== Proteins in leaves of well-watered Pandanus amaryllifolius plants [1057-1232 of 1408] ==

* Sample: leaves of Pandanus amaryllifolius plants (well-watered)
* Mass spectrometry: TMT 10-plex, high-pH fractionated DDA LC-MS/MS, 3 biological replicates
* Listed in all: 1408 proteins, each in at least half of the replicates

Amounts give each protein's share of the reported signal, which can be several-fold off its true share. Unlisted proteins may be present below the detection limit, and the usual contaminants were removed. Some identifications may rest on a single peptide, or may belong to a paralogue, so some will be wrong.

1057. Putative 4-hydroxy-4-methyl-2-oxoglutarate aldolase 2 (At5g16450) [Q9FFE0] from Arabidopsis thaliana; 0.017%
1058. Eukaryotic initiation factor 4A-3 (TIF4A-3) [Q9CAI7] from Arabidopsis thaliana; 0.017%
1059. Transcription factor bHLH126 (BHLH126) [Q9STJ6] from Arabidopsis thaliana; 0.017%
1060. Adenylosuccinate synthetase, chloroplastic (PURA) [B9IJ21] from Populus trichocarpa; 0.017%
1061. Eugenol synthase 2 (EGS2) [B2WSN0] from Clarkia breweri; 0.017%
1062. Linoleate 13S-lipoxygenase 2-1, chloroplastic (LOX2.1) [O24370] from Solanum tuberosum; 0.017%
1063. Phosphoenolpyruvate carboxylase (PEPC) [Q02735] from Medicago sativa; 0.017%
1064. DUF21 domain-containing protein At4g14230 (CBSDUF2) [Q4V3C7] from Arabidopsis thaliana; 0.017%
1065. Acetolactate synthase small subunit 2, chloroplastic (AHASS2) [Q9FFF4] from Arabidopsis thaliana; 0.017%
1066. ABC transporter B family member 20 (ABCB20) [Q9M3B9] from Arabidopsis thaliana; 0.017%
1067. Oxysterol-binding protein-related protein 3B (ORP3B) [Q9SR33] from Arabidopsis thaliana; 0.017%
1068. Elongation factor G, chloroplastic (CPEFG) [Q9SI75] from Arabidopsis thaliana; 0.017%
1069. Aspartate--tRNA ligase 1, cytoplasmic (At4g26870) [Q8H104] from Arabidopsis thaliana; 0.017%
1070. Chlorophyll a-b binding protein 37, chloroplastic (CAB37) [P12062] from Petunia sp.; 0.017%
1071. ATP-dependent Clp protease proteolytic subunit-related protein 3, chloroplastic (CLPR3) [Q8L770] from Arabidopsis thaliana; 0.017%
1072. Alcohol dehydrogenase (ADH) [P48977] from Malus domestica; 0.017%
1073. ABC transporter F family member 4 (ABCF4) [Q9M1H3] from Arabidopsis thaliana; 0.017%
1074. Large ribosomal subunit protein eL20y (RPL18AB) [P51418] from Arabidopsis thaliana; 0.017%
1075. Catalase isozyme 2 (CAT2) [Q9XHH3] from Solanum lycopersicum; 0.017%
1076. Chlorophyll a-b binding protein CP24, chloroplastic (P36494) from Spinacia oleracea; 0.017%
1077. Superoxide dismutase [Mn] 3.4, mitochondrial (SODA.3) [P41980] from Zea mays; 0.017%
1078. Fructose-bisphosphate aldolase, chloroplastic (ALDP) [Q40677] from Oryza sativa; 0.017%
1079. Riboflavin biosynthesis protein PYRR, chloroplastic (PYRR) [K7WIZ6] from Zea mays; 0.017%
1080. Pyruvate dehydrogenase E1 component subunit beta-3, chloroplastic (E1-BETA-2) [O64688] from Arabidopsis thaliana; 0.017%
1081. Citrate synthase, glyoxysomal (P49299) from Cucurbita maxima; 0.017%
1082. UDP-glucose 4-epimerase 2 (UGE-2) [Q6ZDJ7] from Oryza sativa; 0.017%
1083. Phosphoglucomutase, cytoplasmic (PGM1) [P93262] from Mesembryanthemum crystallinum; 0.017%
1084. Aldehyde dehydrogenase family 7 member A1 (P25795) from Pisum sativum; 0.017%
1085. Photosystem II 22 kDa protein 1, chloroplastic (PSBS1) [A2WXD9] from Oryza sativa; 0.016%
1086. Abscisic-aldehyde oxidase (AAO3) [Q7G9P4] from Arabidopsis thaliana; 0.016%
1087. 2-Cys peroxiredoxin BAS1, chloroplastic (TSA) [P80602] from Triticum aestivum; 0.016%
1088. Phospholipase D alpha 1 (PLD1) [O04883] from Spuriopimpinella brachycarpa; 0.016%
1089. Photosystem II CP47 reaction center protein (psbB) [A8W3E7] from Cuscuta exaltata; 0.016%
1090. Beta-adaptin-like protein A (BETAA-AD) [Q9LDK9] from Arabidopsis thaliana; 0.016%
1091. ATP-dependent zinc metalloprotease FTSH 1, chloroplastic (FTSH1) [Q39102] from Arabidopsis thaliana; 0.016%
1092. ATP-dependent zinc metalloprotease FTSH 1, chloroplastic (FTSH1) [Q5Z974] from Oryza sativa; 0.016%
1093. ATP-dependent Clp protease proteolytic subunit (clpP) [A6MME7] from Chloranthus spicatus; 0.016%
1094. Polyubiquitin (P42739) from Acetabularia peniculus; 0.016%
1095. Aspartate aminotransferase 2 (P85951) from Pseudotsuga menziesii; 0.016%
1096. Light-induced protein, chloroplastic (P80471) from Solanum tuberosum; 0.016%
1097. Alcohol dehydrogenase class-3 (ADHIII) [A2XAZ3] from Oryza sativa; 0.016%
1098. Protein TIC 40, chloroplastic (TIC40) [Q9FMD5] from Arabidopsis thaliana; 0.016%
1099. PsbP domain-containing protein 6, chloroplastic (PPD6) [Q9LXX5] from Arabidopsis thaliana; 0.016%
1100. Plastidial pyruvate kinase 1, chloroplastic (PKP1) [Q9LIK0] from Arabidopsis thaliana; 0.016%
1101. Putative syntaxin-131 (SYP131) [Q9SRV7] from Arabidopsis thaliana; 0.016%
1102. Probable aquaporin PIP2-6 (PIP2-6) [Q9ZV07] from Arabidopsis thaliana; 0.016%
1103. Probable calcium-binding protein CML7 (CML7) [Q84VG0] from Oryza sativa; 0.016%
1104. Protein TOC75, chloroplastic (TOC75) [Q84Q83] from Oryza sativa; 0.016%
1105. Ribulose bisphosphate carboxylase large chain (rbcL) [P48700] from Dianthus caryophyllus; 0.016%
1106. Methionine gamma-lyase (MGL) [Q9SGU9] from Arabidopsis thaliana; 0.016%
1107. Protein THYLAKOID FORMATION1, chloroplastic (THF1) [Q84PB7] from Oryza sativa; 0.016%
1108. Large ribosomal subunit protein uL4 (RPL4) [Q9XF97] from Prunus armeniaca; 0.016%
1109. Photosystem II CP47 reaction center protein (psbB) [B0Z5F4] from Oenothera parviflora; 0.016%
1110. Tryptophan synthase beta chain 1, chloroplastic (TSB1) [P14671] from Arabidopsis thaliana; 0.016%
1111. Calmodulin-binding protein 60 E (CBP60E) [F4IPM3] from Arabidopsis thaliana; 0.016%
1112. Novel plant SNARE 13 (NPSN13) [Q9LRP1] from Arabidopsis thaliana; 0.016%
1113. Long-chain-fatty-acid--[acyl-carrier-protein] ligase AEE15, chloroplastic (AAE15) [Q8W471] from Arabidopsis thaliana; 0.016%
1114. Photosystem II CP47 reaction center protein (psbB) [Q4FFM9] from Ranunculus macranthus; 0.016%
1115. Dolichyl-diphosphooligosaccharide--protein glycosyltransferase 48 kDa subunit (OST48) [Q6ZLK0] from Oryza sativa; 0.015%
1116. Chlorophyll a-b binding protein type 2 member 1A, chloroplastic (P15193) from Pinus sylvestris; 0.015%
1117. Phosphoglucan, water dikinase, chloroplastic (GWD3) [Q2QTC2] from Oryza sativa; 0.015%
1118. Alpha-1,4 glucan phosphorylase L-2 isozyme, chloroplastic/amyloplastic (STP-1) [P53535] from Solanum tuberosum; 0.015%
1119. 14-3-3-like protein (P46266) from Pisum sativum; 0.015%
1120. Spermidine synthase 1 (SPDSYN1) [Q9SMB1] from Oryza sativa; 0.015%
1121. Ras-related protein RABH1b (RABH1B) [O80501] from Arabidopsis thaliana; 0.015%
1122. ATP synthase subunit beta, chloroplastic (atpB) [Q8MBM4] from Calystegia sepium; 0.015%
1123. Small ribosomal subunit protein uS7cz/uS7cy (rps7-A) [A1E9N5] from Hordeum vulgare; 0.015%
1124. Ribulose bisphosphate carboxylase large chain (rbcL) [P36478] from Anthocleista grandiflora; 0.015%
1125. Mitogen-activated protein kinase homolog MMK1 (MMK1) [Q07176] from Medicago sativa; 0.015%
1126. Small ribosomal subunit protein eS25 (RPS25) [Q94G66] from Amaranthus cruentus; 0.015%
1127. Phosphoglycerate mutase-like protein AT74H (At1g08940) [O04035] from Arabidopsis thaliana; 0.015%
1128. Calmodulin-related protein (CAM53) [P27164] from Petunia hybrida; 0.015%
1129. Ribokinase (RBSK) [A1A6H3] from Arabidopsis thaliana; 0.015%
1130. Protein TOC75-4, chloroplastic (TOC75-4) [Q5IZC8] from Arabidopsis thaliana; 0.015%
1131. Putative 3,4-dihydroxy-2-butanone kinase (DHBK) [O04059] from Solanum lycopersicum; 0.015%
1132. Vacuolar-sorting receptor 2 (VSR2) [O22925] from Arabidopsis thaliana; 0.015%
1133. Photosystem I reaction center subunit XI, chloroplastic (PSAL) [Q39654] from Cucumis sativus; 0.015%
1134. Ribulose bisphosphate carboxylase large chain (rbcL) [P43222] from Acrostichum aureum; 0.015%
1135. Omega-amidase, chloroplastic (NLP3) [Q8RUF8] from Arabidopsis thaliana; 0.015%
1136. Peroxidase 12 (PER12) [Q96520] from Arabidopsis thaliana; 0.015%
1137. Large ribosomal subunit protein uL18 (RPL5) [P93779] from Solanum melongena; 0.015%
1138. Actin-1 (ACT1) [P02582] from Zea mays; 0.015%
1139. Fructose-bisphosphate aldolase, cytoplasmic isozyme (P08440) from Zea mays; 0.015%
1140. 26S proteasome regulatory subunit 4 homolog B (RPT2B) [Q9SL67] from Arabidopsis thaliana; 0.015%
1141. Tryptophan--tRNA ligase, cytoplasmic (At3g04600) [Q9SR15] from Arabidopsis thaliana; 0.015%
1142. Probable alkaline/neutral invertase F (INVF) [Q9C560] from Arabidopsis thaliana; 0.015%
1143. DEAD-box ATP-dependent RNA helicase 24 (Os03g0308500) [Q10MH8] from Oryza sativa; 0.015%
1144. Leucine aminopeptidase, chloroplastic (LAP) [P31427] from Solanum tuberosum; 0.015%
1145. GATA transcription factor 17 (GATA17) [Q6Z433] from Oryza sativa; 0.015%
1146. Ribulose bisphosphate carboxylase large chain (rbcL) [Q3ZJ74] from Tupiella akineta; 0.015%
1147. Probable methyltransferase PMT8 (At1g04430) [Q940J9] from Arabidopsis thaliana; 0.015%
1148. 26S proteasome non-ATPase regulatory subunit 6 (RPN7) [Q8W425] from Oryza sativa; 0.015%
1149. Fructose-bisphosphate aldolase 1, chloroplastic (ALDCHL) [Q42690] from Chlamydomonas reinhardtii; 0.014%
1150. Uroporphyrinogen decarboxylase, chloroplastic (DCUP) [Q42967] from Nicotiana tabacum; 0.014%
1151. Chloroplast stem-loop binding protein of 41 kDa a, chloroplastic (CSP41A) [Q9LYA9] from Arabidopsis thaliana; 0.014%
1152. Clustered mitochondria protein (FMT) [F4J5S1] from Arabidopsis thaliana; 0.014%
1153. Small COPII coat GTPase SAR1 (SAR1) [P52885] from Nicotiana tabacum; 0.014%
1154. Methionine--tRNA ligase, chloroplastic/mitochondrial (OVA1) [Q9M2T9] from Arabidopsis thaliana; 0.014%
1155. Calcium-dependent protein kinase 28 (CPK28) [Q2QX45] from Oryza sativa; 0.014%
1156. Catalase (P07145) from Ipomoea batatas; 0.014%
1157. Peptide methionine sulfoxide reductase B1, chloroplastic (MSRB1) [Q0DC89] from Oryza sativa; 0.014%
1158. Ribulose bisphosphate carboxylase large chain (rbcL) [Q32016] from Myriopteris lanosa; 0.014%
1159. Thaumatin-like protein (tlp) [P81370] from Actinidia deliciosa; 0.014%
1160. Beta-hexosaminidase 1 (HEXO1) [A7WM73] from Arabidopsis thaliana; 0.014%
1161. 3-isopropylmalate dehydrogenase, chloroplastic (P29102) from Brassica napus; 0.014%
1162. Glyceraldehyde-3-phosphate dehydrogenase GAPCP1, chloroplastic (GAPCP1) [Q9SAJ6] from Arabidopsis thaliana; 0.014%
1163. Dihydrolipoyl dehydrogenase 2, mitochondrial (LPD2) [Q9M5K2] from Arabidopsis thaliana; 0.014%
1164. Catalase (Q9AXH0) from Avicennia marina; 0.014%
1165. Probable L-ascorbate peroxidase 6, chloroplastic/mitochondrial (APX6) [P0C0L1] from Oryza sativa; 0.014%
1166. Ribulose bisphosphate carboxylase large chain (rbcL) [P28425] from Hydrophyllum virginianum; 0.014%
1167. Serine/threonine-protein phosphatase PP2A-2 catalytic subunit (PP2A2) [Q07098] from Arabidopsis thaliana; 0.014%
1168. ATPase 10, plasma membrane-type (AHA10) [Q43128] from Arabidopsis thaliana; 0.014%
1169. Ras-related protein Rab7 (O24461) from Prunus armeniaca; 0.014%
1170. 1,4-alpha-glucan-branching enzyme (SBE1) [P30924] from Solanum tuberosum; 0.014%
1171. Glycolipid transfer protein 1 (GLTP1) [O22797] from Arabidopsis thaliana; 0.014%
1172. Probable glutathione S-transferase DHAR2, chloroplastic (DHAR2) [Q67UK9] from Oryza sativa; 0.014%
1173. Oxygen-evolving enhancer protein 1, chloroplastic (PSBO) [P12853] from Chlamydomonas reinhardtii; 0.014%
1174. Enolase 1, chloroplastic (ENO1) [Q9C9C4] from Arabidopsis thaliana; 0.013%
1175. Cytochrome P450 97B3, chloroplastic (CYP97B3) [O23365] from Arabidopsis thaliana; 0.013%
1176. Heat shock protein 90-6, mitochondrial (HSP90-6) [F4JFN3] from Arabidopsis thaliana; 0.013%
1177. Protoporphyrinogen oxidase 1, chloroplastic (POX1) [Q9LRI8] from Spinacia oleracea; 0.013%
1178. Hsp70-Hsp90 organizing protein 1 (HOP1) [Q43468] from Glycine max; 0.013%
1179. GrpE protein homolog 2, mitochondrial (Mge2) [Q8LB47] from Arabidopsis thaliana; 0.013%
1180. Probable glucan 1,3-alpha-glucosidase (Os03g0216600) [B9F676] from Oryza sativa; 0.013%
1181. Phosphoribosylaminoimidazole carboxylase, chloroplastic (PURKE) [P55195] from Vigna aconitifolia; 0.013%
1182. Protein IN2-1 homolog B (GSTZ5) [Q8H8U5] from Oryza sativa; 0.013%
1183. Glutathione reductase, chloroplastic/mitochondrial (GR) [P27456] from Pisum sativum; 0.013%
1184. Vacuolar-processing enzyme (P49043) from Citrus sinensis; 0.013%
1185. DEAD-box ATP-dependent RNA helicase 37 (PL10A) [Q75HJ0] from Oryza sativa; 0.013%
1186. Callose synthase 10 (CALS10) [Q9SJM0] from Arabidopsis thaliana; 0.013%
1187. Phenylalanine ammonia-lyase (PAL5) [P26600] from Solanum lycopersicum; 0.013%
1188. Ferredoxin-thioredoxin reductase catalytic chain, chloroplastic (P41349) from Spinacia oleracea; 0.013%
1189. 3-oxoacyl-[acyl-carrier-protein] synthase I, chloroplastic (KAS12) [P23902] from Hordeum vulgare; 0.013%
1190. Phosphoribosylformylglycinamidine cyclo-ligase, chloroplastic (PUR5) [Q05728] from Arabidopsis thaliana; 0.013%
1191. Probable galactinol--sucrose galactosyltransferase 2 (RFS2) [Q94A08] from Arabidopsis thaliana; 0.013%
1192. Malate dehydrogenase, cytoplasmic (CMDH) [O48905] from Medicago sativa; 0.013%
1193. Beta-galactosidase 9 (BGAL9) [Q9SCV3] from Arabidopsis thaliana; 0.013%
1194. Cell division protein FtsY homolog, chloroplastic (CPFTSY) [O80842] from Arabidopsis thaliana; 0.013%
1195. Small ribosomal subunit protein uS17c (RPS17) [P16180] from Arabidopsis thaliana; 0.013%
1196. Ribulose bisphosphate carboxylase large chain (rbcL) [Q33369] from Cornus kousa; 0.013%
1197. ATP synthase subunit a, chloroplastic (atpI) [A4QJA3] from Aethionema cordifolium; 0.013%
1198. Aldehyde dehydrogenase family 2 member C4 (ALDH2C4) [Q56YU0] from Arabidopsis thaliana; 0.013%
1199. Large ribosomal subunit protein bL27c (RPL27) [Q9FLN4] from Arabidopsis thaliana; 0.013%
1200. Glutamine synthetase PR-2 (P04771) from Phaseolus vulgaris; 0.013%
1201. Eukaryotic translation initiation factor 3 subunit A (TIF3A1) [Q9XHR2] from Zea mays; 0.013%
1202. Small ribosomal subunit protein eS25x (RPS25D) [Q8GYL5] from Arabidopsis thaliana; 0.012%
1203. Protein transport protein SEC13 homolog B (SEC13B) [O64740] from Arabidopsis thaliana; 0.012%
1204. Gamma aminobutyrate transaminase 1, mitochondrial (GABA-TP1) [Q84P54] from Solanum lycopersicum; 0.012%
1205. Putative 4-hydroxy-4-methyl-2-oxoglutarate aldolase 3 (At5g56260) [Q9FH13] from Arabidopsis thaliana; 0.012%
1206. NAD(P)H-quinone oxidoreductase subunit I, chloroplastic (ndhI) [P06253] from Marchantia polymorpha; 0.012%
1207. Transmembrane emp24 domain-containing protein p24beta2 (At3g07680) [Q9S7M9] from Arabidopsis thaliana; 0.012%
1208. Ubiquitin-activating enzyme E1 3 (UBA3) [P31252] from Triticum aestivum; 0.012%
1209. Pleiotropic drug resistance protein TUR2 (TUR2) [O24367] from Spirodela polyrhiza; 0.012%
1210. Pheophorbide a oxygenase, chloroplastic (PAO) [Q9FYC2] from Arabidopsis thaliana; 0.012%
1211. Beta-fructofuranosidase, insoluble isoenzyme 1 (INV1) [P26792] from Daucus carota; 0.012%
1212. Soluble inorganic pyrophosphatase (IPP) [O23979] from Hordeum vulgare; 0.012%
1213. Cytochrome f (petA) [A6H5J1] from Cycas taitungensis; 0.012%
1214. Large ribosomal subunit protein uL13w (RPL13AD) [Q9FKC0] from Arabidopsis thaliana; 0.012%
1215. Stromal processing peptidase, chloroplastic (OsI_23765) [B8B0E2] from Oryza sativa; 0.012%
1216. Superoxide dismutase [Cu-Zn], chloroplastic (SODCP) [P93407] from Oryza sativa; 0.012%
1217. Lactoylglutathione lyase (GLYI-11) [Q948T6] from Oryza sativa; 0.012%
1218. 25.3 kDa vesicle transport protein SEC22-1 (SEC221) [Q94AU2] from Arabidopsis thaliana; 0.012%
1219. Ribulose bisphosphate carboxylase large chain (rbcL) [Q33619] from Monarda didyma; 0.012%
1220. Cytochrome b-c1 complex subunit Rieske-2, mitochondrial (P51132) from Nicotiana tabacum; 0.012%
1221. Serine/threonine-protein kinase BSK3 (BSK3) [Q8W4L3] from Arabidopsis thaliana; 0.012%
1222. Asparagine--tRNA ligase, chloroplastic/mitochondrial (SYNO) [O48593] from Arabidopsis thaliana; 0.012%
1223. Replication factor C subunit 2 (RFC2) [Q9CAM7] from Arabidopsis thaliana; 0.012%
1224. Protease Do-like 8, chloroplastic (DEGP8) [Q9LU10] from Arabidopsis thaliana; 0.011%
1225. ADP,ATP carrier protein ER-ANT1 (ER-ANT1) [Q8LB08] from Arabidopsis thaliana; 0.011%
1226. Helicase and polymerase-containing protein TEBICHI (TEB) [Q588V7] from Arabidopsis thaliana; 0.011%
1227. Chaperone protein ClpB2, chloroplastic (CLPB2) [Q75GT3] from Oryza sativa; 0.011%
1228. Proteasome subunit beta type-1 (PBF1) [O64464] from Oryza sativa; 0.011%
1229. Probable LRR receptor-like serine/threonine-protein kinase At5g10290 (At5g10290) [C0LGT1] from Arabidopsis thaliana; 0.011%
1230. Trans-cinnamate 4-monooxygenase C4H1 (C4H1) [F1B282] from Petunia hybrida; 0.011%
1231. Glyoxylate/succinic semialdehyde reductase 2, chloroplastic (GLYR2) [F4I907] from Arabidopsis thaliana; 0.011%
1232. Splicing factor U2af small subunit B (U2AF35B) [Q9FMY5] from Arabidopsis thaliana; 0.011%